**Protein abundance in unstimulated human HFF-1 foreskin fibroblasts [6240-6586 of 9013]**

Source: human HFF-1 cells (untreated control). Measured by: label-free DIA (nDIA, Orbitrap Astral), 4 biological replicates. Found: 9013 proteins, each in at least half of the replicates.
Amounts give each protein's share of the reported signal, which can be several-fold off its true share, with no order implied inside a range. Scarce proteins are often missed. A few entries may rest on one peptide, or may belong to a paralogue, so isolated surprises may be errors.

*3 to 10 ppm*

* ABCB8
* ABCC3
* ABHD17A
* ABHD5
* ABL1
* ADAM15
* ADAMTS2
* ADCY9
* AKAP11
* ALDOB
* ALG6
* ALPL
* ANKRD50
* AP5M1
* AP5S1
* AP5Z1
* APC
* APH1B
* APLF
* ARHGAP31
* ARRDC1
* ATF7IP
* ATN1
* ATP11A
* ATP8B2
* ATXN1L
* BAALC
* BAD
* BAG1
* BAIAP2L1
* BAZ2A
* BCAR3
* BMPR2
* BORCS8
* BRD2
* BRD7
* BSN
* BTN3A3
* BUD13
* CA13
* CAAP1
* CACUL1
* CALCOCO2
* CAPN15
* CAPS
* CARD16
* CBY1
* CCNH
* CCNT1
* CCP110
* CCPG1
* CDH6
* CDKN1A
* CDR2
* CEP192
* CERS4
* CFAP36
* CHPT1
* CIAO2A
* CLCN3
* CLN3
* CMIP
* CMTR2
* CNNM3
* COL3A1
* COL7A1
* CPM
* CPNE7
* CREB3L1
* CTNNBIP1
* CUSTOS
* CYBA
* DAXX
* DCAF10
* DCAF11
* DCP1A
* DDX19B
* DENND4A
* DGUOK
* DHODH
* DHRS11
* DKK3
* DNAJC17
* DNTTIP1
* DTWD1
* DUS3L
* DYRK1A
* EEPD1
* ELL
* ELN
* EMSY
* EP300
* ERCC1
* ERCC4
* ETV6
* EXTL2
* F8A1
* FAM133B
* FAM193A
* FAM200C
* FARS2
* FBLN7
* FER
* FGFR3
* FPGS
* FPGT
* FYN
* GCAT
* GDE1
* GEMIN8
* GFOD2
* GLCE
* GORAB
* GPR176
* GPR180
* GTF2H1
* GTF2H3
* GTF2H5
* GYPC
* HDAC5
* HIVEP2
* HMG20B
* HMGN5
* IBTK
* IFI30
* IFT172
* IFT20
* IFT57
* IFT81
* IP6K1
* JMY
* JUNB
* KBTBD4
* KCMF1
* KDM4B
* KDM5A
* KHNYN
* KIAA0930
* KLF3
* KLHL42
* KRT13
* KXD1
* LAMA4
* LENG8
* LENG9
* LIN52
* LMF1
* LPIN2
* LRIF1
* LRP1B
* MAGED4
* MAN1A2
* MAP2K7
* MAPK8
* MBOAT2
* MCAT
* MCC
* MCOLN1
* MED16
* MED7
* METTL15
* MFSD12
* MGA
* MICALL2
* MIDEAS
* MLF2
* MMADHC
* MMTAG2
* MOB3C
* MOCS3
* MRFAP1
* MSL1
* MTCL2
* MTMR10
* MTMR12
* MYO19
* MZT1
* NAAA
* NAALADL2
* NBEA
* NDN
* NDST2
* NDUFAF1
* NEK1
* NGDN
* NHSL1
* NID2
* NOL3
* NPRL3
* NTM
* NTN4
* NUDT16L1
* OAF
* OGFOD1
* ORC5
* OSMR
* OXLD1
* OXSM
* PALMD
* PFKFB3
* PICK1
* PITPNC1
* PLAT
* PLEKHG2
* PNISR
* PNMA8B
* PNPLA2
* PNPLA4
* POLB
* POMGNT1
* POTEF
* POU2F1
* PPP1R13B
* PPP1R16A
* PPP1R2
* PPP1R37
* PPP2R5B
* PRADC1
* PRAMEF19
* PRDM8
* PRELP
* PRKAB2
* PRMT7
* PRPF40B
* PRR14
* PTPMT1
* PTPRJ
* PYROXD2
* RABL2A
* RALGAPB
* RANGRF
* RASGRP2
* RB1CC1
* RBMX2
* RELL1
* RETREG2
* RFX5
* RHBDD2
* RHOB
* RIF1
* RLIG1
* RMND5A
* RNF170
* RNF5
* RPAP1
* RPP14
* RPUSD2
* RTN2
* S1PR3
* SBF2
* SCAMP4
* SCML2
* SDR39U1
* SEMA3C
* SEMA4C
* SENP8
* SEPSECS
* SETD1A
* SETD2
* SGCB
* SGPP1
* SIRT3
* SIRT6
* SLC12A7
* SLC25A25
* SLC25A44
* SLC35E1
* SLC37A3
* SLC38A2
* SLC43A1
* SLC5A3
* SLC7A11
* SLIT1
* SMC5
* SMC6
* SMIM12
* SMPD1
* SNCB
* SNIP1
* SSBP4
* SSH1
* STRA6
* STX19
* STX3
* STXBP2
* SUGCT
* SUZ12
* SYS1
* SYT1
* SYTL2
* SZT2
* TAB2
* TAF1L
* TAF8
* TAPBPL
* TATDN3
* TAX1BP1
* TBC1D22B
* TBC1D9
* TBX2
* TCTN2
* TDP2
* TENT2
* TFAP2A
* TGFB1
* TGFBR1
* TLK1
* TLK2
* TMEM115
* TMEM117
* TMEM259
* TMEM41A
* TOX4
* TPCN1
* TRIM11
* TRIM14
* TRIM27
* TRIM65
* TRPT1
* TSPAN3
* TTC7B
* TTF2
* TUT4
* TYK2
* UBL7
* UBR3
* UCK1
* UNC13B
* UNC93B1
* UPF3A
* UQCRH
* UXS1
* VKORC1
* VWA5A
* WASHC2C
* WDR41
* WDR73
* WNT5B
* WWC3
* XPR1
* ZBTB10
* ZDHHC3
* ZDHHC6
* ZNF330
* ZNF512B
* ZNF609
* ZWILCH